== Homo sapiens ERGIC2 (Endoplasmic reticulum-Golgi intermediate compartment protein 2) [Q96RQ1] (entries 1 to 247 of 495) ==

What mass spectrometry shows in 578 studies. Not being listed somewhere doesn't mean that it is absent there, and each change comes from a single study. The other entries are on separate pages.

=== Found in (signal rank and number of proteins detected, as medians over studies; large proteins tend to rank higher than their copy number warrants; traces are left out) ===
* cardiac organoids; #570 of 6600 (1 study)
* osteoblasts; #1200 of 7100 (1 study)
* SU.86.86 cells; #1300 of 7900 (1 study)
* NCI-H838 cells; #840 of 3100 (1 study)
* low-grade serous ovarian cancer cells; #900 of 3400 (1 study)
* DAOY cells; #1400 of 7000 (1 study)
* PC-3 cells; #1500 of 6400 (9 studies, middle half 1400 to 1900)
* SCaBER cells; #1400 of 5400 (1 study)
* prostate cancer organoids; #1700 of 7100 (1 study)
* LS1034 cells; #1800 of 7900 (1 study)
* KYSE-270 cells; #1800 of 8300 (1 study)
* sperm; #1400 of 5000 (4 studies, 1100 to 2200)
* differentiated neural progenitor cells; #1600 of 5900 (1 study)
* MKN45 cells; #1000 of 2400 (1 study)
* HFF-1 cells (Homo sapiens with Human betaherpesvirus 5); #1500 of 5100 (1 study)
* urothelial tumoroids; #1300 of 3800 (1 study)
* hepatocyte spheroids; #1200 of 3100 (2 studies, 170 to 2200)
* EGI-1 cells; #1600 of 5800 (1 study)
* NUGC-4 cells; #1000 of 2300 (1 study)
* U-87 MG cells; #1900 of 7400 (3 studies, 1300 to 2800)
* HFE145 cells; #1100 of 2400 (1 study)
* N/TERT-1 keratinocytes; #1900 of 6900 (1 study)
* diffuse intrinsic pontine glioma cells; #1400 of 3800 (1 study)
* TT cells; #2100 of 8100 (1 study)
* urothelial tumor cells; #1400 of 3700 (1 study)
* jejunal enteroids; #1900 of 6700 (1 study)
* SKOV3-IP1 cells; #1900 of 6300 (1 study)
* PEO1 cells; #1900 of 6300 (1 study)
* HEK293T cells (Homo sapiens with Severe acute respiratory syndrome coronavirus 2); #1800 of 5200 (1 study)
* SW1710 cells; #1200 of 2500 (1 study)
* bile duct; #1700 of 4600 (1 study)
* AMO-1 cells; #1800 of 5300 (1 study)
* Merkel cell carcinoma xenograft tumor (Homo sapiens with Mus musculus); #2700 of 11000 (1 study)
* Calu-3 cells; #2300 of 7400 (2 studies, 1800 to 2800)
* head and neck squamous cell carcinoma tumor; #2500 of 9200 (1 study)
* SK-OV-3 cells; #1900 of 4800 (3 studies, 1600 to 2600)
* OMM2.5 cells; #1600 of 3400 (1 study)
* blood; #1600 of 3400 (1 study)
* Calu-3 cells (Homo sapiens with Severe acute respiratory syndrome coronavirus 2); #2400 of 7400 (4 studies, 1800 to 3600)
* IMR-90 cells; #2400 of 7500 (1 study)
* OVCAR-3 cells; #2600 of 8700 (2 studies, 2200 to 3000)
* Capan-2 cells; #2000 of 4900 (1 study)
* cytotrophoblast progenitor cells; #1500 of 2900 (1 study)
* HPAF-II cells; #2000 of 4900 (1 study)
* articular chondrocytes; #2400 of 7200 (1 study)
* hTERT RPE-1 cells; #2400 of 7100 (3 studies, 430 to 4500)
* proximal tubular epithelial cells; #2300 of 6400 (1 study)
* granulosa cells; #1800 of 4000 (2 studies, 1800 to 1900)
* BE(2)-C cells; #2500 of 7400 (1 study)
* HFF-1 cells; #2500 of 7200 (2 studies, 2100 to 2800)
* osteosarcoma cells; #2400 of 7100 (1 study)
* GAMG cells; #2400 of 7000 (2 studies, 1800 to 3100)
* SK-MEL-28 cells; #2500 of 7000 (2 studies, 1800 to 3100)
* iPSC-derived cardioids; #2000 of 4600 (1 study)
* A549 cells (Homo sapiens with Human adenovirus C serotype 5); #2200 of 5600 (1 study)
* temporal artery; #1900 of 4200 (1 study)
* COR-L24 cells; #2800 of 8500 (1 study)
* intestinal epithelial cell monolayers; #2300 of 5500 (1 study)
* SCC-25 cells; #1700 of 3300 (1 study)
* MDA-MB-415 cells; #2000 of 4000 (1 study)
* D283 Med cells; #3000 of 9600 (1 study)
* HBLAK cells; #1500 of 2400 (1 study)
* skin fibroblasts; #2000 of 4100 (2 studies, 1400 to 2600)
* Caco-2 cells (Homo sapiens with Severe acute respiratory syndrome coronavirus 2); #2400 of 5900 (2 studies, 2100 to 2700)
* H1299 cells; #2700 of 7500 (2 studies, 2200 to 3200)
* Caco-2 cells; #2100 of 4500 (5 studies, 1300 to 2600)
* HCC1937 cells; #2000 of 4100 (1 study)
* cultured cancer cells; #2900 of 8300 (1 study)
* foreskin fibroblasts; #2200 of 4800 (1 study)
* bronchial epithelial cells; #2300 of 5500 (1 study)
* iPSC-derived endothelial cells; #2600 of 6700 (1 study)
* SCC61 cells; #1800 of 3300 (1 study)
* OCI-AML3 cells; #2000 of 4100 (1 study)
* ARPE-19 cells; #2600 of 6600 (2 studies, 2400 to 2800)
* placenta barrier model; #2700 of 7000 (1 study)
* RT-112 cells; #1600 of 2600 (1 study)
* DLD-1 cells; #3100 of 8900 (3 studies, 740 to 3500)
* bronchial epithelial cells (Homo sapiens with Severe acute respiratory syndrome coronavirus 2); #2400 of 5400 (1 study)
* LNCaP cells; #2600 of 6300 (5 studies, 2000 to 6100)
* HaCaT cells; #3100 of 9000 (2 studies, 2800 to 3400)
* bronchial epithelial cells (Homo sapiens with Severe acute respiratory syndrome-related coronavirus); #2400 of 5400 (1 study)
* SaOS-2 cells; #2700 of 7000 (1 study)
* THP-1 macrophages; #2400 of 5200 (6 studies, 1800 to 4900)
* A431 cells; #2900 of 7900 (3 studies, 2900 to 4200)
* BLM cells; #2900 of 7700 (1 study)
* BxPC-3 cells; #1900 of 3400 (2 studies)
* PC-3 and PC-3M cells; #1700 of 2600 (1 study)
* trophoblast stem cells; #2400 of 5200 (2 studies, 2200 to 2500)
* hepatic stellate cells; #2600 of 6400 (1 study)
* PNT1A cells; #2400 of 5300 (1 study)
* SK-N-BE(2) cells; #2900 of 7600 (1 study)
* H4 cells; #2400 of 5100 (1 study)
* iPSC-derived astrocytes; #2800 of 6800 (4 studies, 1200 to 3800)
* THP-1 cells (Homo sapiens with Mycobacterium marinum); #1900 of 3100 (1 study)
* ovarian tumor; #2900 of 7700 (2 studies, 2900 to 3000)
* QH cells; #2000 of 3500 (1 study)
* 3D bone model; #2000 of 3300 (1 study)
* colorectal cancer organoid cells; #2300 of 4700 (2 studies, 2000 to 2600)
* jejunal enterocytes; #2700 of 6200 (1 study)
* fibroblasts; #2900 of 7200 (2 studies, 2500 to 3300)
* giant cell tumor of bone cells; #2900 of 7000 (1 study)
* Ewing sarcoma cells; #2900 of 7300 (1 study)
* MM.1S cells; #2800 of 6800 (3 studies, 2000 to 4500)
* SW1990 cells; #2900 of 7000 (1 study)
* OV231 cells; #2900 of 7200 (1 study)
* LGG275 astrocytoma cells; #2500 of 5300 (1 study)
* SW480 cells; #3000 of 7400 (6 studies, 1400 to 4200)
* HMy2.C1R cells; #3000 of 7700 (1 study)
* liver spheroids; #2700 of 5900 (1 study)
* bone marrow plasma cells; #2200 of 3900 (1 study)
* HCCLM3 cells; #2700 of 5800 (1 study)
* SK-MEL-147 cells; #3100 of 8000 (1 study)
* Huh7 cells (Homo sapiens with SARS coronavirus); #2800 of 6500 (1 study)
* T24 cells; #2800 of 6400 (2 studies, 2000 to 3600)
* CuFi-5 cells; #2100 of 3700 (1 study)
* T-REx-293 cells; #3000 of 7100 (2 studies, 2900 to 3100)
* THP-1 cells; #2800 of 6000 (11 studies, middle half 2600 to 3500)
* mesenchymal stem cells; #2000 of 3000 (2 studies, 1700 to 2300)
* amniotic fluid cells; #1900 of 2700 (1 study)
* cardiac fibroblasts; #2200 of 3900 (1 study)
* DKFZ-BT66 cells; #2700 of 5700 (1 study)
* jejunal mucosa; #2900 of 6400 (1 study)
* lung tumor; #2700 of 5700 (4 studies, 2100 to 4500)
* astrocytes (Homo sapiens with Human immunodeficiency virus 1 with Severe acute respiratory syndrome coronavirus 2); #2700 of 5600 (1 study)
* astrocytes; #2700 of 5600 (1 study)
* bone marrow mesenchymal stem cells; #2700 of 5500 (2 studies, 2300 to 3000)
* 451Lu cells; #2300 of 4000 (1 study)
* patient-derived glioblastoma cells; #2300 of 4100 (1 study)
* lentoid bodies; #3400 of 8700 (1 study)
* keratinocytes; #2400 of 4500 (2 studies, 2300 to 2600)
* C-28/I2 cells; #2300 of 3800 (1 study)
* NT2-D1 cells; #2600 of 5000 (1 study)
* colon goblet cells; #3000 of 6800 (1 study)
* H441 cells; #3200 of 7600 (3 studies, 1500 to 3900)
* DU145 cells; #2900 of 6000 (1 study)
* MDA-MB-231 cells; #2900 of 6300 (10 studies, middle half 2400 to 3600)
* RPE1 cells; #2600 of 5100 (2 studies, 2600 to 2700)
* liver; #2700 of 5100 (7 studies, 1700 to 5100)
* KM12SM cells; #3000 of 6700 (1 study)
* HT-1080 cells; #3000 of 6600 (4 studies, 2600 to 4300)
* RD cells; #3300 of 7700 (2 studies, 2800 to 3700)
* myotubes; #2600 of 4800 (1 study)
* NCI-H292 cells; #2900 of 6000 (1 study)
* astrocytes (Homo sapiens with Severe acute respiratory syndrome coronavirus 2); #2800 of 5600 (1 study)
* LM3 cells; #2700 of 5300 (1 study)
* organotypic epidermis; #3100 of 6700 (1 study)
* fibroblasts (Homo sapiens with Human betaherpesvirus 5); #3100 of 6900 (1 study)
* Tig120 fibroblasts; #2200 of 3500 (1 study)
* glioblastoma primary cells; #2100 of 3200 (1 study)
* SeAx cells; #2200 of 3500 (1 study)
* Kasumi-1 cells; #2700 of 5200 (2 studies, 1700 to 3700)
* HPNE cells; #2700 of 4900 (1 study)
* occipital artery; #2400 of 4200 (1 study)
* myoblasts (Homo sapiens with Zika virus); #2200 of 3300 (1 study)
* bladder cancer cell lines; #2600 of 4900 (1 study)
* lung microvascular endothelial cells; #2600 of 4600 (1 study)
* mesangial cells; #3100 of 6800 (1 study)
* U2OS cells; #2900 of 5900 (12 studies, middle half 2400 to 3300)
* prostate cancer cells; #3500 of 8400 (2 studies, 3400 to 3600)
* germinal vesicle oocytes; #3000 of 6000 (1 study)
* HT-29 cells; #3500 of 8300 (4 studies, 1400 to 4000)
* NB4 cells; #2700 of 4900 (2 studies, 1900 to 3500)
* HFF-1 cells (Homo sapiens with Monkeypox virus); #2100 of 3000 (1 study)
* skin organoid epidermis; #3200 of 7100 (1 study)
* thoracic aorta; #3200 of 6800 (1 study)
* VCaP cells; #3100 of 6300 (2 studies, 2600 to 3500)
* HSC-6 cells; #2200 of 3200 (1 study)
* iPSC-derived midbrain progenitor cells; #3200 of 6700 (1 study)
* enteroids; #3100 of 6300 (1 study)
* MNT-1 cells; #3000 of 5800 (2 studies, 1900 to 4000)
* HL-60 cells; #2900 of 5500 (4 studies, 2000 to 3400)
* NCI-H2030 cells; #3500 of 7900 (1 study)
* NCI-H1975 cells; #3500 of 7900 (1 study)
* neutrophils; #2800 of 5000 (1 study)
* blood outgrowth endothelial cells; #3600 of 8300 (1 study)
* exocrine pancreas; #3200 of 6700 (1 study)
* KM12L4a cells; #3000 of 5600 (1 study)
* cancer cell lines; #3200 of 6600 (1 study)
* NCI-H1568 cells; #3300 of 7200 (1 study)
* pericytes; #3200 of 6500 (1 study)
* myoblasts; #2300 of 3400 (1 study)
* SH-SY5Y cells; #3900 of 9400 (5 studies, 3300 to 4700)
* MCF-7 cells; #3400 of 7000 (14 studies, middle half 2300 to 3600)
* 2-cell embryo; #3100 of 6100 (1 study)
* skin tumor; #3200 of 6500 (1 study)
* AC16 cells; #3200 of 6500 (2 studies, 2700 to 3800)
* adrenal gland; #3200 of 6300 (1 study)
* A673 cells; #3200 of 6300 (1 study)
* HBEC3-KT cells; #2800 of 4600 (1 study)
* pheochromocytoma cells; #2400 of 3600 (1 study)
* lung adenocarcinoma cells; #3400 of 7100 (2 studies, 2700 to 4200)
* cancer-associated fibroblasts; #3300 of 6700 (2 studies, 2900 to 3700)
* EA.hy926 cells; #3600 of 7900 (2 studies, 3300 to 3900)
* HUVEC; #3300 of 6500 (5 studies, 2700 to 3900)
* T47D cells; #3000 of 5600 (5 studies, 1600 to 3500)
* A549-ACE2 cells (Homo sapiens with Severe acute respiratory syndrome-related coronavirus); #3100 of 5700 (1 study)
* lung; #3800 of 8800 (3 studies, 2000 to 5400)
* brain endothelial cells; #3800 of 8500 (1 study)
* patient-derived tumoroids; #3300 of 6600 (1 study)
* Hs 578T cells; #3100 of 5600 (2 studies, 2500 to 3700)
* EBC-1 cells; #3500 of 7100 (1 study)
* MV4-11 cells; #3400 of 6700 (5 studies, 2600 to 4100)
* Jurkat cells; #3600 of 7500 (8 studies, middle half 3400 to 3800)
* stratum corneum; #2400 of 3500 (1 study)
* transplanted colon organoids; #2800 of 4700 (1 study)
* HCT-15 cells; #3000 of 5400 (1 study)
* liver endothelial cells; #3800 of 8400 (1 study)
* lung endothelial cells; #3800 of 8500 (1 study)
* ERα-CALUX cells; #2800 of 4700 (1 study)
* kidney endothelial cells; #3800 of 8500 (1 study)
* cortical organoids; #2900 of 4900 (1 study)
* hepatocytes; #2700 of 4300 (4 studies, 350 to 2900)
* renal proximal tubular epithelial cells; #3300 of 6400 (1 study)
* HUVEC-CS cells; #3200 of 5900 (1 study)
* SiHa cells (Homo sapiens with Human papillomavirus type 16); #2600 of 3900 (1 study)
* cardiac endothelial cells; #3800 of 8400 (1 study)
* RH36 cells; #2700 of 4300 (1 study)
* MCF10A cells; #3500 of 7200 (5 studies, 3400 to 4300)
* SNU-387 cells; #3300 of 6300 (2 studies, 2400 to 4300)
* interventricular septum; #3100 of 5400 (1 study)
* dermal fibroblasts; #3200 of 5800 (6 studies, 1400 to 4100)
* 22Rv1 cells; #3100 of 5600 (6 studies, 1600 to 4800)
* skin; #2900 of 4700 (1 study)
* NIH:OVCAR-3 cells; #3000 of 4900 (1 study)
* gastric cancer cell lines; #3600 of 7500 (1 study)
* intestinal organoid monolayers (Homo sapiens with microbial community); #3400 of 6300 (1 study)
* A375 cells; #3600 of 7100 (6 studies, 2700 to 5200)
* A549 cells; #3600 of 7100 (18 studies, middle half 2900 to 4100)
* heart; #2800 of 4400 (1 study)
* A549-ACE2 cells (Homo sapiens with Severe acute respiratory syndrome coronavirus 2); #3200 of 5700 (1 study)
* TIG-3 cells; #3500 of 6700 (1 study)
* HSMM-C3 cells; #2700 of 4100 (1 study)
* limbal epithelial stem cells; #2700 of 4100 (1 study)
* aortic endothelial cells; #4000 of 8600 (1 study)
* HepG2 cells; #3700 of 7400 (14 studies, middle half 3100 to 4300)
* colon organoids; #3700 of 7500 (1 study)
* OCI-AML2 cells; #2900 of 4400 (1 study)
* Ishikawa cells; #3100 of 5400 (2 studies, 2000 to 4200)
* iPSC-derived cardiomyocytes; #3400 of 6400 (4 studies, 2800 to 4500)
* renal proximal tubular epithelial cells (Homo sapiens with BK polyomavirus); #3400 of 6400 (1 study)
* peripheral blood leukemia cells; #3200 of 5600 (3 studies, 3200 to 3300)
* LS180 cells; #4500 of 11000 (1 study)
* metastatic pancreatic ductal adenocarcinoma tumor; #3600 of 7000 (1 study)
* HepAD38 cells; #2900 of 4400 (1 study)
* monocyte-derived macrophages; #3300 of 5800 (5 studies, 2700 to 4000)
* BT-20 cells; #3900 of 8100 (1 study)
* cervical squamous cell carcinoma cells; #3500 of 6300 (1 study)